PF3D7_0110500 (Bromodomain protein, putative) in Plasmodium falciparum

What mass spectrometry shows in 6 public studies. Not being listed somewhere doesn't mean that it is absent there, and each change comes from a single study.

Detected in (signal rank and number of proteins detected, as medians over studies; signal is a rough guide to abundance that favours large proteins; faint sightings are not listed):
  gametocytes — no. 1200 of 4300 (1 study)
  asexual blood stage (Plasmodium falciparum with Homo sapiens) — no. 2000 of 5900 (1 study)
  cultured cells — no. 1800 of 3800 (2 studies, 1100 to 2400)

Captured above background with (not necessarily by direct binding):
  TAF1/BDP5-GFP pull-down vs control beads [GFP-trap pull-downs from nuclear extract of mixed-stage asexual Plasmodium falciparum 3D7 parasites]: 8.4× (n=4)
  PF3D7_1451200-GFP pull-down vs control beads [GFP-trap pull-downs from nuclear extract of mixed-stage asexual Plasmodium falciparum 3D7 parasites]: 4.1× (n=4)
  PhIL1-BirA-GFP with biotin vs wild-type 3D7 with biotin [streptavidin pull-downs from Plasmodium falciparum PfPhIL1-BirA-GFP blood-stage parasites vs streptavidin pull-downs from Plasmodium falciparum 3D7 blood-stage parasites]: 2.2× (n=2)
  PfAP2-P-3HA pull-down vs control pull-down [anti-HA immunoprecipitates from Plasmodium falciparum DiCre clone II3 parasites in human erythrocytes at 16 h post-invasion]: quantified only in PfAP2-P-3HA IP (n=3)